**At2g40660, Nucleic acid-binding, OB-fold-like protein, Arabidopsis thaliana**

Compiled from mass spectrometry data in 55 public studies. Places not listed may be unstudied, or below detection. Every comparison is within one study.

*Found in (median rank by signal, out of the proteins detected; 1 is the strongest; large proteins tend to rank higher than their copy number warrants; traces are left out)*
- cell suspension culture; #380 of 4800 (1 study)
- mature pollen; #360 of 3700 (1 study)
- embryo; #360 of 1900 (1 study)
- root; #1000 of 6600 (5 studies, 980 to 3100)
- leaf epidermis (Arabidopsis thaliana with Fusarium graminearum); #840 of 3600 (1 study)
- shoot; #1100 of 4800 (4 studies, 640 to 1300)
- whole plant; #1200 of 4600 (5 studies, 590 to 1400)
- leaf epidermis; #1000 of 3700 (1 study)
- seedling; #1100 of 4000 (17 studies, middle half 1000 to 1300)
- seed; #760 of 1400 (3 studies, 620 to 1100)
- cultured cells; #1200 of 3500 (3 studies, 720 to 1400)
- leaf; #1300 of 2700 (10 studies, middle half 1100 to 1400)
- seedling (Arabidopsis thaliana with Actinacidiphila bryophytorum); #1200 of 2400 (1 study)
- seedling (Arabidopsis thaliana with Actinacidiphila cocklensis); #1300 of 2400 (1 study)
- dry seed; #1500 of 2800 (1 study)
- rosette; #1900 of 3800 (3 studies, 860 to 2500)

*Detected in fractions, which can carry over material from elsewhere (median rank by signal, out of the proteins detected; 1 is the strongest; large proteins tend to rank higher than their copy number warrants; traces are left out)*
- cell suspension culture, soluble fraction; #230 of 6000 (1 study)
- cultured cells, clathrin-coated vesicles; #410 of 3400 (1 study)
- seed, polysomes; #1100 of 5300 (1 study)
- seed, monosomes; #1600 of 6300 (1 study)

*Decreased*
- jasmonic acid vs control medium, in chromatin-enriched fraction of 5-day-old etiolated Arabidopsis thaliana al6 mutant seedling shoots: 3.4x (n=3)
- nitrogen starvation vs control with nitrogen, in Arabidopsis thaliana Col-0 plants: 3x (n=4)
- nitrogen starvation vs control with nitrogen, in atg5 knockout, in Arabidopsis thaliana plants: 2.8x (n=4)
- nitrogen starvation vs control with nitrogen, in atg7 knockout, in Arabidopsis thaliana plants: 1.8x (n=4)
- nitrogen starvation vs control with nitrogen, in atg8 nine-gene mutant, in Arabidopsis thaliana plants: 1.8x (n=4)

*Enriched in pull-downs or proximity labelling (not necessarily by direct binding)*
- YFP-RH3 pull-down vs untransformed control, Pst DC3000 (HopZ1a) inoculated, in anti-GFP pull-downs from leaves of adult Arabidopsis thaliana plants inoculated with Pseudomonas syringae pv. tomato DC3000 (HopZ1a): quantified only in RH3 HopZ1a (n=3)